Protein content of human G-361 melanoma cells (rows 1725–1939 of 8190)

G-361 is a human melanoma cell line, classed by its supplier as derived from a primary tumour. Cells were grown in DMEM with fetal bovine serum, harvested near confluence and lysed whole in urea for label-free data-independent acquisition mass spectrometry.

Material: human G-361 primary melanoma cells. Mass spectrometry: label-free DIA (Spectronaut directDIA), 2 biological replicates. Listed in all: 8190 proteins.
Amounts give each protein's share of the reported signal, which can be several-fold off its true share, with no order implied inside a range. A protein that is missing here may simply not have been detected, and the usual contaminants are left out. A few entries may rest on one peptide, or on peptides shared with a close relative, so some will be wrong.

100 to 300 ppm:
* AMDHD2, N-acetylglucosamine-6-phosphate deacetylase
* ANKRD17, Ankyrin repeat domain-containing protein 17
* CARM1, Histone-arginine methyltransferase CARM1
* CHCHD4, Mitochondrial intermembrane space import and assembly protein 40
* CHMP2A, Charged multivesicular body protein 2a
* COPS6, COP9 signalosome complex subunit 6
* CUL1, Cullin-1
* EEF1E1, Eukaryotic translation elongation factor 1 epsilon-1
* EPHX1, Epoxide hydrolase 1
* EZR, Ezrin
* FARP2, FERM, ARHGEF and pleckstrin domain-containing protein 2
* GCAT, 2-amino-3-ketobutyrate coenzyme A ligase, mitochondrial
* GNL1, Guanine nucleotide-binding protein-like 1
* HGS, Hepatocyte growth factor-regulated tyrosine kinase substrate
* IAH1, Isoamyl acetate-hydrolyzing esterase 1 homolog
* IDH3B, Isocitrate dehydrogenase [NAD] subunit beta, mitochondrial
* JPT1, Jupiter microtubule associated homolog 1
* LAS1L, Ribosomal biogenesis protein LAS1L
* MRPL11, Large ribosomal subunit protein uL11m
* MRPS2, Small ribosomal subunit protein uS2m
* MRPS27, Small ribosomal subunit protein mS27
* NDUFB6, NADH dehydrogenase [ubiquinone] 1 beta subcomplex subunit 6
* NPTN, Neuroplastin
* OGFR, Opioid growth factor receptor
* PCK2, Phosphoenolpyruvate carboxykinase [GTP], mitochondrial
* PFAS, Phosphoribosylformylglycinamidine synthase
* PPIG, Peptidyl-prolyl cis-trans isomerase G
* PTGES2, Prostaglandin E synthase 2
* PURB, Transcriptional regulator protein Pur-beta
* RAB38, Ras-related protein Rab-38
* RAB3GAP1, Rab3 GTPase-activating protein catalytic subunit
* RAD23A, UV excision repair protein RAD23 homolog A
* RNF126, E3 ubiquitin-protein ligase RNF126
* SAE1, SUMO-activating enzyme subunit 1
* SEC11A, Signal peptidase complex catalytic subunit SEC11A
* SRP72, Signal recognition particle subunit SRP72
* SRRM1, Serine/arginine repetitive matrix protein 1
* TFRC, Transferrin receptor protein 1
* TMEM41B, Transmembrane protein 41B
* TUBA1C, Tubulin alpha-1C chain
* WDR82, WD repeat-containing protein 82
* ZC3HAV1, Zinc finger CCCH-type antiviral protein 1

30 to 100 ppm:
* AACS, Acetoacetyl-CoA synthetase
* ABCF3, ATP-binding cassette sub-family F member 3
* ABHD11, sn-1-specific diacylglycerol lipase ABHD11
* ABHD14B, Putative protein-lysine deacylase ABHD14B
* ACADVL, Very long-chain specific acyl-CoA dehydrogenase, mitochondrial
* ACY1, Aminoacylase-1
* ADSL, Adenylosuccinate lyase
* AGFG1, Arf-GAP domain and FG repeat-containing protein 1
* ALDH1B1, Aldehyde dehydrogenase X, mitochondrial
* ALDH4A1, Delta-1-pyrroline-5-carboxylate dehydrogenase, mitochondrial
* AP3M2, AP-3 complex subunit mu-2
* ARGLU1, Arginine and glutamate-rich protein 1
* ARL6IP1, ADP-ribosylation factor-like protein 6-interacting protein 1
* ASB14, Ankyrin repeat and SOCS box protein 14
* ASNS, Asparagine synthetase [glutamine-hydrolyzing]
* ATP2B4, Plasma membrane calcium-transporting ATPase 4
* ATXN2L, Ataxin-2-like protein
* AURKAIP1, Small ribosomal subunit protein mS38
* BCAS2, Pre-mRNA-splicing factor SPF27
* BCAT2, Branched-chain-amino-acid aminotransferase, mitochondrial
* BICD2, Protein bicaudal D homolog 2
* BLTP2, Bridge-like lipid transfer protein family member 2
* BPNT2, Golgi-resident adenosine 3',5'-bisphosphate 3'-phosphatase
* BYSL, Bystin
* CAP2, Adenylyl cyclase-associated protein 2
* CCDC12, Coiled-coil domain-containing protein 12
* CCDC51, Mitochondrial potassium channel
* CD2BP2, CD2 antigen cytoplasmic tail-binding protein 2
* CD59, CD59 glycoprotein
* CDC5L, Cell division cycle 5-like protein
* CIAO1, Probable cytosolic iron-sulfur protein assembly protein CIAO1
* CKAP4, Cytoskeleton-associated protein 4
* COX7C, Cytochrome c oxidase subunit 7C, mitochondrial
* CRMP1, Dihydropyrimidinase-related protein 1
* CSTF1, Cleavage stimulation factor subunit 1
* DARS2, Aspartate--tRNA ligase, mitochondrial
* DDB2, DNA damage-binding protein 2
* DDX24, ATP-dependent RNA helicase DDX24
* DDX43, Probable ATP-dependent RNA helicase DDX43
* DHX36, ATP-dependent DNA/RNA helicase DHX36
* DIABLO, Diablo IAP-binding mitochondrial protein
* DKC1, H/ACA ribonucleoprotein complex subunit DKC1
* EIF2B4, Translation initiation factor eIF2B subunit delta
* EIF4E2, Eukaryotic translation initiation factor 4E type 2
* ELAPOR1, Endosome/lysosome-associated apoptosis and autophagy regulator 1
* EXOSC2, Exosome complex component RRP4
* EXOSC8, Exosome complex component RRP43
* FAF1, FAS-associated factor 1
* FAM210B, Protein FAM210B, mitochondrial
* GIGYF2, GRB10-interacting GYF protein 2
* GLOD4, Glyoxalase domain-containing protein 4
* GNA13, Guanine nucleotide-binding protein subunit alpha-13
* GNAI3, Guanine nucleotide-binding protein G(i) subunit alpha-3
* GOLIM4, Golgi integral membrane protein 4
* GPS1, COP9 signalosome complex subunit 1
* GPX4, Phospholipid hydroperoxide glutathione peroxidase GPX4
* GRPEL1, GrpE protein homolog 1, mitochondrial
* GTF2F2, General transcription factor IIF subunit 2
* H1-10, Histone H1.10
* HAGH, Hydroxyacylglutathione hydrolase, mitochondrial
* HCCS, Holocytochrome c-type synthase
* HCFC1, Host cell factor 1
* HDHD5, Haloacid dehalogenase-like hydrolase domain-containing 5
* HSDL2, Hydroxysteroid dehydrogenase-like protein 2
* HSPA14, Heat shock 70 kDa protein 14
* HTATSF1, 17S U2 SnRNP complex component HTATSF1
* HUWE1, E3 ubiquitin-protein ligase HUWE1
* IDI1, Isopentenyl-diphosphate Delta-isomerase 1
* IPO9, Importin-9
* IST1, IST1 homolog
* ITPRID1, Protein ITPRID1
* IVNS1ABP, Influenza virus NS1A-binding protein
* JMJD6, Bifunctional arginine demethylase and lysyl-hydroxylase JMJD6
* KPNA4, Importin subunit alpha-3
* LAMTOR5, Ragulator complex protein LAMTOR5
* LARP1, La-related protein 1
* LARP7, La-related protein 7
* LSM4, U6 snRNA-associated Sm-like protein LSm4
* LUC7L, Putative RNA-binding protein Luc7-like 1
* MAK16, Protein MAK16 homolog
* MAP2K1, Dual specificity mitogen-activated protein kinase kinase 1
* MAPK3, Mitogen-activated protein kinase 3
* MARCKSL1, MARCKS-related protein
* MCCC1, Methylcrotonoyl-CoA carboxylase subunit alpha, mitochondrial
* MIEN1, Migration and invasion enhancer 1
* MPI, Mannose-6-phosphate isomerase
* MRPL2, Large ribosomal subunit protein uL2m
* MRPL22, Large ribosomal subunit protein uL22m
* MRPL3, Large ribosomal subunit protein uL3m
* MRPL58, Large ribosomal subunit protein mL62
* MRPS18A, Large ribosomal subunit protein mL66
* MRPS26, Small ribosomal subunit protein mS26
* MRPS9, Small ribosomal subunit protein uS9m
* MSI2, RNA-binding protein Musashi homolog 2
* MXRA7, Matrix-remodeling-associated protein 7
* MYO9B, Unconventional myosin-IXb
* NAA50, N-alpha-acetyltransferase 50
* NCS1, Neuronal calcium sensor 1
* NDUFA11, NADH dehydrogenase [ubiquinone] 1 alpha subcomplex subunit 11
* NDUFAF3, NADH dehydrogenase [ubiquinone] 1 alpha subcomplex assembly factor 3
* NDUFB2, NADH dehydrogenase [ubiquinone] 1 beta subcomplex subunit 2, mitochondrial
* NELFE, Negative elongation factor E
* NFU1, NFU1 iron-sulfur cluster scaffold homolog, mitochondrial
* NHERF1, Na(+)/H(+) exchange regulatory cofactor NHE-RF1
* NME2P1, Putative nucleoside diphosphate kinase
* NOL11, Nucleolar protein 11
* NUCB1, Nucleobindin-1
* NUDT1, Oxidized purine nucleoside triphosphate hydrolase
* NUP133, Nuclear pore complex protein Nup133
* NUP35, Nucleoporin NUP35
* OSTF1, Osteoclast-stimulating factor 1
* PCNX3, Pecanex-like protein 3
* PDHX, Pyruvate dehydrogenase protein X component, mitochondrial
* PDXK, Pyridoxal kinase
* PFDN1, Prefoldin subunit 1
* PLBD2, Putative phospholipase B-like 2
* PLOD1, Procollagen-lysine,2-oxoglutarate 5-dioxygenase 1
* PNN, Pinin
* POLR1A, DNA-directed RNA polymerase I subunit RPA1
* PPM1B, Protein phosphatase 1B
* PPP1CC, Serine/threonine-protein phosphatase PP1-gamma catalytic subunit
* PPP1R18, Phostensin
* PRPF31, U4/U6 small nuclear ribonucleoprotein Prp31
* PRRC1, Protein PRRC1
* PRRC2C, Protein PRRC2C
* PSMD10, 26S proteasome non-ATPase regulatory subunit 10
* PWP1, Periodic tryptophan protein 1 homolog
* RAB5B, Ras-related protein Rab-5B
* RAD51, DNA repair protein RAD51 homolog 1
* RBM10, RNA-binding protein 10
* RBM17, Splicing factor 45
* RBM3, RNA-binding protein 3
* RETSAT, All-trans-retinol 13,14-reductase
* RGS10, Regulator of G-protein signaling 10
* RHOG, Rho-related GTP-binding protein RhoG
* RNF123, E3 ubiquitin-protein ligase RNF123
* RNF213, E3 ubiquitin-protein ligase RNF213
* RPA1, Replication protein A 70 kDa DNA-binding subunit
* RPE, Ribulose-phosphate 3-epimerase
* RSU1, Ras suppressor protein 1
* SART1, U4/U6.U5 tri-snRNP-associated protein 1
* SCLY, Selenocysteine lyase
* SDAD1, Protein SDA1 homolog
* SFT2D2, Vesicle transport protein SFT2B
* SLC25A12, Electrogenic aspartate/glutamate antiporter SLC25A12, mitochondrial
* SMARCE1, SWI/SNF-related matrix-associated actin-dependent regulator of chromatin subfamily E member 1
* SMC2, Structural maintenance of chromosomes protein 2
* SNX6, Sorting nexin-6
* SQOR, Sulfide:quinone oxidoreductase, mitochondrial
* SQSTM1, Sequestosome-1
* STAT3, Signal transducer and activator of transcription 3
* SUGP2, SURP and G-patch domain-containing protein 2
* SUMO2, Small ubiquitin-related modifier 2
* TCERG1, Transcription elongation regulator 1
* THOC2, THO complex subunit 2
* TIMM8A, Mitochondrial import inner membrane translocase subunit Tim8 A
* TMEM167A, Protein kish-A
* TMX3, Protein disulfide-isomerase TMX3
* TNPO2, Transportin-2
* TPMT, Thiopurine S-methyltransferase
* TRIP13, Pachytene checkpoint protein 2 homolog
* TRNT1, CCA tRNA nucleotidyltransferase 1, mitochondrial
* TXLNA, Alpha-taxilin
* TXNRD2, Thioredoxin reductase 2, mitochondrial
* TYRP1, 5,6-dihydroxyindole-2-carboxylic acid oxidase
* UBA5, Ubiquitin-like modifier-activating enzyme 5
* UBE3A, Ubiquitin-protein ligase E3A
* URM1, Ubiquitin-related modifier 1
* VAPB, Vesicle-associated membrane protein-associated protein B/C
* VPS16, Vacuolar protein sorting-associated protein 16 homolog
* WDR17, WD repeat-containing protein 17
* WDR5, WD repeat-containing protein 5
* XPNPEP1, Xaa-Pro aminopeptidase 1